# Uncharacterized protein YahJ (yahJ), Escherichia coli

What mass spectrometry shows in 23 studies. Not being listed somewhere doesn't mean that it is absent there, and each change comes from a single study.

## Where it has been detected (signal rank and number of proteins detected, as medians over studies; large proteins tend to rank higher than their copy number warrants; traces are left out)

  cultured cells	no. 1200 of 2100 (22 studies, middle half 790 to 1400)
  cultured cells (Escherichia coli with Escherichia virus T7)	no. 1600 of 2700 (1 study)

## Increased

  nitroxoline-resistant mutant M10 vs wild type — Escherichia coli ATCC 25922 grown to early stationary phase in Mueller-Hinton broth — 2.6× (n=4)